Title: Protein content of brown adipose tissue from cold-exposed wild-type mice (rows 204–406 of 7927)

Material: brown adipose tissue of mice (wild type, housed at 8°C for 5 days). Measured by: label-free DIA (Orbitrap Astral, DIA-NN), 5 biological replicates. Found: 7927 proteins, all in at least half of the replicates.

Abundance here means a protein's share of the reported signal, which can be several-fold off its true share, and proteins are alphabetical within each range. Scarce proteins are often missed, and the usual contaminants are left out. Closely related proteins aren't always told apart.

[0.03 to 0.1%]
gene	accession	description
Abcd3	P55096	ATP-binding cassette sub-family D member 3
Acad10	Q8K370	Acyl-CoA dehydrogenase family member 10
Acly	Q91V92	ATP-citrate synthase
Acot11	Q8VHQ9	Acyl-coenzyme A thioesterase 11
Acot13	Q9CQR4	Acyl-coenzyme A thioesterase 13
Acox1	Q9R0H0	Peroxisomal acyl-coenzyme A oxidase 1
Acsl5	Q8JZR0	Long-chain-fatty-acid--CoA ligase 5
Actn4	P57780	Alpha-actinin-4
Adh1	P00329	Alcohol dehydrogenase 1
Adipoq	Q60994	Adiponectin
Agpat2	Q8K3K7	1-acyl-sn-glycerol-3-phosphate acyltransferase beta
Agpat3	Q9D517	1-acyl-sn-glycerol-3-phosphate acyltransferase gamma
Aifm2	Q8BUE4	Ferroptosis suppressor protein 1
Ak3	Q9WTP7	GTP:AMP phosphotransferase AK3, mitochondrial
Aldh4a1	Q8CHT0	Delta-1-pyrroline-5-carboxylate dehydrogenase, mitochondrial
Aldh9a1	Q9JLJ2	4-trimethylaminobutyraldehyde dehydrogenase
Apmap	Q9D7N9	Adipocyte plasma membrane-associated protein
Apoa1	Q00623	Apolipoprotein A-I
Apoo	Q9DCZ4	MICOS complex subunit Mic26
Apool	Q78IK4	MICOS complex subunit Mic27
Aqp1	Q02013	Aquaporin-1
Arhgdia	Q99PT1	Rho GDP-dissociation inhibitor 1
Arpc2	Q9CVB6	Actin-related protein 2/3 complex subunit 2
Aspg	A0JNU3	60 kDa lysophospholipase
Atp2a2	O55143	Sarcoplasmic/endoplasmic reticulum calcium ATPase 2
Atp5f1c	Q91VR2	ATP synthase F(1) complex subunit gamma, mitochondrial
Atp5f1e	P56382	ATP synthase F(1) complex subunit epsilon, mitochondrial
Atp5mf	P56135	ATP synthase F(0) complex subunit f, mitochondrial
Atp5pb	Q9CQQ7	ATP synthase peripheral stalk subunit b, mitochondrial
Atp5po	Q9DB20	ATP synthase peripheral stalk subunit OSCP, mitochondrial
Auh	Q9JLZ3	Methylglutaconyl-CoA hydratase, mitochondrial
Bcap31	Q61335	B-cell receptor-associated protein 31
Bcat2	O35855	Branched-chain-amino-acid aminotransferase, mitochondrial
Bckdha	P50136	2-oxoisovalerate dehydrogenase subunit alpha, mitochondrial
Ca2	P00920	Carbonic anhydrase 2
Calr	P14211	Calreticulin
Canx	P35564	Calnexin
Cbr1	P48758	Carbonyl reductase [NADPH] 1
Cbr4	Q91VT4	3-oxoacyl-[acyl-carrier-protein] reductase
Cfl1	P18760	Cofilin-1
Cisd1	Q91WS0	CDGSH iron-sulfur domain-containing protein 1
Coq8a	Q60936	Atypical kinase COQ8A, mitochondrial
Cox5a	P12787	Cytochrome c oxidase subunit 5A, mitochondrial
Cox7c	P17665	Cytochrome c oxidase subunit 7C, mitochondrial
Ctsb	P10605	Cathepsin B
Ctsd	P18242	Cathepsin D
Ctsz	Q9WUU7	Cathepsin Z
Cyb5r3	Q9DCN2	NADH-cytochrome b5 reductase 3
Ddo	Q922Z0	D-aspartate oxidase
Dhdh	Q9DBB8	Trans-1,2-dihydrobenzene-1,2-diol dehydrogenase
Dnm2	P39054	Dynamin-2
Echdc1	Q9D9V3	Ethylmalonyl-CoA decarboxylase
Ehhadh	Q9DBM2	Peroxisomal bifunctional enzyme
Eif4a1	P60843	Eukaryotic initiation factor 4A-I
Fabp5	Q05816	Fatty acid-binding protein 5
Fam162a	Q9D6U8	Protein FAM162A
Fgg	Q8VCM7	Fibrinogen gamma chain
G6pdx	Q00612	Glucose-6-phosphate 1-dehydrogenase X
Gdi2	Q61598	Rab GDP dissociation inhibitor beta
Gnas	Q6R0H7	Guanine nucleotide-binding protein G(s) subunit alpha isoforms XLas
Gnb2	P62880	Guanine nucleotide-binding protein G(I)/G(S)/G(T) subunit beta-2
Got1	P05201	Aspartate aminotransferase, cytoplasmic
Gpx4	O70325	Phospholipid hydroperoxide glutathione peroxidase GPX4
Grb14	Q9JLM9	Growth factor receptor-bound protein 14
Grpel1	Q99LP6	GrpE protein homolog 1, mitochondrial
Gss	P51855	Glutathione synthetase
Gstm1	P10649	Glutathione S-transferase Mu 1
Gstm5	P48774	Glutathione S-transferase Mu 5
Gstz1	Q9WVL0	Maleylacetoacetate isomerase
H1-4	P43274	Histone H1.4
Hibadh	Q99L13	3-hydroxyisobutyrate dehydrogenase, mitochondrial
Hint2	Q9D0S9	Adenosine 5'-monophosphoramidase HINT2
Hist2h2aa1/H2ac20	Q6GSS7	Histone H2A type 2-A
Hk2	O08528	Hexokinase-2
Hnrnpa2b1	O88569	Heterogeneous nuclear ribonucleoproteins A2/B1
Hsd17b10	O08756	3-hydroxyacyl-CoA dehydrogenase type-2
Hsd17b12	O70503	Very-long-chain 3-oxoacyl-CoA reductase
Hsd17b4	P51660	Peroxisomal multifunctional enzyme type 2
Hsd17b8	P50171	(3R)-3-hydroxyacyl-CoA dehydrogenase
Hsdl2	Q2TPA8	Hydroxysteroid dehydrogenase-like protein 2
Hsp90b1	P08113	Endoplasmin
Hspe1	Q64433	10 kDa heat shock protein, mitochondrial
Iars2	Q8BIJ6	Isoleucine--tRNA ligase, mitochondrial
Ighm	P01872	Immunoglobulin heavy constant mu
Igkc	P01837	Immunoglobulin kappa constant
Ivd	Q9JHI5	Isovaleryl-CoA dehydrogenase, mitochondrial
Lars2	Q8VDC0	Probable leucine--tRNA ligase, mitochondrial
Lgals1	P16045	Galectin-1
Lipe	P54310	Hormone-sensitive lipase
Lpl	P11152	Lipoprotein lipase
Lyn	P25911	Tyrosine-protein kinase Lyn
Mccc1	Q99MR8	Methylcrotonoyl-CoA carboxylase subunit alpha, mitochondrial
Mccc2	Q3ULD5	Methylcrotonoyl-CoA carboxylase beta chain, mitochondrial
Me1	P06801	NADP-dependent malic enzyme
Mgst1	Q91VS7	Microsomal glutathione S-transferase 1
Mmut	P16332	Methylmalonyl-CoA mutase, mitochondrial
Mpz	P27573	Myelin protein P0
Mtarc2	Q922Q1	Mitochondrial amidoxime reducing component 2
Mug1	P28665	Murinoglobulin-1
Ndufa5	Q9CPP6	NADH dehydrogenase [ubiquinone] 1 alpha subcomplex subunit 5
Ndufa7	Q9Z1P6	NADH dehydrogenase [ubiquinone] 1 alpha subcomplex subunit 7
Ndufb3	Q9CQZ6	NADH dehydrogenase [ubiquinone] 1 beta subcomplex subunit 3
Ndufb5	Q9CQH3	NADH dehydrogenase [ubiquinone] 1 beta subcomplex subunit 5, mitochondrial
Ndufb6	Q3UIU2	NADH dehydrogenase [ubiquinone] 1 beta subcomplex subunit 6
Ndufb7	Q9CR61	NADH dehydrogenase [ubiquinone] 1 beta subcomplex subunit 7
Ndufb8	Q9D6J5	NADH dehydrogenase [ubiquinone] 1 beta subcomplex subunit 8, mitochondrial
Ndufb9	Q9CQJ8	NADH dehydrogenase [ubiquinone] 1 beta subcomplex subunit 9
Ndufc2	Q9CQ54	NADH dehydrogenase [ubiquinone] 1 subunit C2
Ndufs5	Q99LY9	NADH dehydrogenase [ubiquinone] iron-sulfur protein 5
Ndufs6	P52503	NADH dehydrogenase [ubiquinone] iron-sulfur protein 6, mitochondrial
Ndufs8	Q8K3J1	NADH dehydrogenase [ubiquinone] iron-sulfur protein 8, mitochondrial
Ndufv2	Q9D6J6	NADH dehydrogenase [ubiquinone] flavoprotein 2, mitochondrial
Nipsnap2	O55126	Protein NipSnap homolog 2
Oxct1	Q9D0K2	Succinyl-CoA:3-ketoacid coenzyme A transferase 1, mitochondrial
P01864	P01864	Ig gamma-2A chain C region secreted form
Pck1	Q9Z2V4	Phosphoenolpyruvate carboxykinase, cytosolic [GTP]
Pdhx	Q8BKZ9	Pyruvate dehydrogenase protein X component, mitochondrial
Pdia3	P27773	Protein disulfide-isomerase A3
Pdk4	O70571	[Pyruvate dehydrogenase (acetyl-transferring)] kinase isozyme 4, mitochondrial
Pfkl	P12382	ATP-dependent 6-phosphofructokinase, liver type
Pgd	Q9DCD0	6-phosphogluconate dehydrogenase, decarboxylating
Pgm1	Q9D0F9	Phosphoglucomutase-1
Phospho1	Q8R2H9	Phosphoethanolamine/phosphocholine phosphatase
Plin2	P43883	Perilipin-2
Pmpca	Q9DC61	Mitochondrial-processing peptidase subunit alpha
Pnp	P23492	Purine nucleoside phosphorylase
Ppib	P24369	Peptidyl-prolyl cis-trans isomerase B
Ppif	Q99KR7	Peptidyl-prolyl cis-trans isomerase F, mitochondrial
Prdx2	Q61171	Peroxiredoxin-2
Prelp	Q9JK53	Prolargin
Prkar2b	P31324	cAMP-dependent protein kinase type II-beta regulatory subunit
Prxl2a	Q9CYH2	Peroxiredoxin-like 2A
Ptges2	Q8BWM0	Prostaglandin E synthase 2
Pygl	Q9ET01	Glycogen phosphorylase, liver form
Pzp	Q61838	Pregnancy zone protein
Q91V76	Q91V76	Ester hydrolase C11orf54 homolog
Rab10	P61027	Ras-related protein Rab-10
Rab33b	O35963	Ras-related protein Rab-33B
Rab7a	P51150	Ras-related protein Rab-7a
Rack1	P68040	Small ribosomal subunit protein RACK1
Rap1b	Q99JI6	Ras-related protein Rap-1b
Reep5	Q60870	Receptor expression-enhancing protein 5
Rmdn1	Q9DCV4	Regulator of microtubule dynamics protein 1
Rpl12	P35979	Large ribosomal subunit protein uL11
Rpl27a	P14115	Large ribosomal subunit protein uL15
Rpl31	P62900	Large ribosomal subunit protein eL31
Rpl7	P14148	Large ribosomal subunit protein uL30
Rps10	P63325	Small ribosomal subunit protein eS10
Rps13	P62301	Small ribosomal subunit protein uS15
Rps14	P62264	Small ribosomal subunit protein uS11
Rps16	P14131	Small ribosomal subunit protein uS9
Rps20	P60867	Small ribosomal subunit protein uS10
Rps25	P62852	Small ribosomal subunit protein eS25
Rps27a	P62983	Ubiquitin-ribosomal protein eS31 fusion protein
Rps3	P62908	Small ribosomal subunit protein uS3
Rps4x	P62702	Small ribosomal subunit protein eS4
Rpsa	P14206	Small ribosomal subunit protein uS2
Rtn4	Q99P72	Reticulon-4
Samm50	Q8BGH2	Sorting and assembly machinery component 50 homolog
Scp2	P32020	Sterol carrier protein 2
Sdsl	Q8R238	Serine dehydratase-like
Serpina1b	P22599	Alpha-1-antitrypsin 1-2
Serpina3m	Q03734	Serine protease inhibitor A3M
Serpina3n	Q91WP6	Serine protease inhibitor A3N
Serpinh1	P19324	Serpin H1
Slc25a11	Q9CR62	Mitochondrial 2-oxoglutarate/malate carrier protein
Slc25a42	Q8R0Y8	Mitochondrial coenzyme A transporter SLC25A42
Sptan1	P16546	Spectrin alpha chain, non-erythrocytic 1
Sptbn1	Q62261	Spectrin beta chain, non-erythrocytic 1
Timm44	O35857	Mitochondrial import inner membrane translocase subunit TIM44
Timm50	Q9D880	Mitochondrial import inner membrane translocase subunit TIM50
Tmem14c	Q9CQN6	Transmembrane protein 14C
Tppp	Q7TQD2	Tubulin polymerization-promoting protein
Trap1	Q9CQN1	Heat shock protein 75 kDa, mitochondrial
Tubb1	A2AQ07	Tubulin beta-1 chain
Tubb3	Q9ERD7	Tubulin beta-3 chain
Tubb4a	Q9D6F9	Tubulin beta-4A chain
Tubb4b	P68372	Tubulin beta-4B chain
Tubb5	P99024	Tubulin beta-5 chain
Txnrd2	Q9JLT4	Thioredoxin reductase 2, mitochondrial
Uba1	Q02053	Ubiquitin-like modifier-activating enzyme 1
Ugp2	Q91ZJ5	UTP--glucose-1-phosphate uridylyltransferase
Vdac3	Q60931	Non-selective voltage-gated ion channel VDAC3
Vwa8	Q8CC88	von Willebrand factor A domain-containing protein 8
Ywhab	Q9CQV8	14-3-3 protein beta/alpha
Ywhaz	P63101	14-3-3 protein zeta/delta

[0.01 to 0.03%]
gene	accession	protein_name
Acad11	Q80XL6	Acyl-CoA dehydrogenase family member 11
Acss1	Q99NB1	Acetyl-coenzyme A synthetase 2-like, mitochondrial
Akr1b8	P45377	Aldose reductase-related protein 2
Arf2	Q8BSL7	ADP-ribosylation factor 2
Cdc42	P60766	Cell division control protein 42 homolog
Eef1g	Q9D8N0	Elongation factor 1-gamma
Fam210a	Q8BGY7	Protein FAM210A
Fga	E9PV24	Fibrinogen alpha chain
Lamp1	P11438	Lysosome-associated membrane glycoprotein 1
Lap3	Q9CPY7	Cytosol aminopeptidase
Myo1c	Q9WTI7	Unconventional myosin-Ic
Pygb	Q8CI94	Glycogen phosphorylase, brain form
Rab1b	Q9D1G1	Ras-related protein Rab-1B
Rps18	P62270	Small ribosomal subunit protein uS13
Rps2	P25444	Small ribosomal subunit protein uS5
Sar1b	Q9CQC9	Small COPII coat GTPase SAR1B
Tbcb	Q9D1E6	Tubulin-folding cofactor B